# Drosophila melanogaster Vps13 – Intermembrane lipid transfer protein Vps13 [A1Z713]

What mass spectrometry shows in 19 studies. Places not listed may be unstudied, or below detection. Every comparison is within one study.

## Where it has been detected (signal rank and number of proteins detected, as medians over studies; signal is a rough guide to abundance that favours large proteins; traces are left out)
  S2R+ cells	no. 140 of 4200 (1 study)
  head	no. 440 of 4600 (4 studies, 71 to 1600)
  trachea	no. 230 of 700 (1 study)
  testis	no. 950 of 5700 (1 study)
  prepupa	no. 1100 of 6900 (1 study)
  flight muscle	no. 760 of 2200 (1 study)
  preblastoderm embryo extract	no. 820 of 2500 (1 study)
  midgut	no. 860 of 1900 (2 studies, 580 to 1100)
  whole body	no. 1100 of 3100 (3 studies, 240 to 1300)
  female reproductive tract	no. 830 of 1700 (1 study)
  larva	no. 1500 of 5100 (2 studies, 1100 to 1900)
  male accessory gland	no. 970 of 1600 (1 study)

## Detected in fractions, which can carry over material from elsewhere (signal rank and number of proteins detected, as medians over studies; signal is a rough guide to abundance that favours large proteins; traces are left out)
  S2 cells, lipid droplets	no. 31 of 4100 (1 study)

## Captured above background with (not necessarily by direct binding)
  Golgi Mgat2-TurboID vs lacZ without TurboID [NeutrAvidin pull-downs of biotinylated proteins from fat body of Drosophila melanogaster larvae 6 h after wing imaginal disc ablation]: 11-fold (n=3)
  cytosolic V5-TurboID vs lacZ without TurboID [NeutrAvidin pull-downs of biotinylated proteins from fat body of Drosophila melanogaster larvae 6 h after wing imaginal disc ablation]: 91-fold (n=3)
  cytosolic V5-TurboID vs lacZ without TurboID [NeutrAvidin pull-downs of biotinylated proteins from fat body of Drosophila melanogaster larvae 0 h after wing imaginal disc ablation]: 4.6-fold (n=3)
  cytosolic V5-TurboID vs lacZ without TurboID [NeutrAvidin pull-downs of biotinylated proteins from fat body of non-ablated Drosophila melanogaster larvae, sampled at the 0 h time point]: 31-fold (n=3)
  Golgi Mgat2-TurboID vs lacZ without TurboID [NeutrAvidin pull-downs of biotinylated proteins from fat body of non-ablated Drosophila melanogaster larvae, sampled at the 6 h time point]: 2.3-fold (n=3)
  active TurboID-Rab2 Q65L vs inactive TurboID-Rab2 S20N [streptavidin pull-downs of biotinylated proteins from flies with pan-neuronal expression of TurboID-Rab2]: 2.6-fold (n=4)
  dSTING-MiniTurbo pull-down vs EGFP control [streptavidin pull-downs of biotinylated proteins from Drosophila S2 cells]: 3.6-fold (n=6)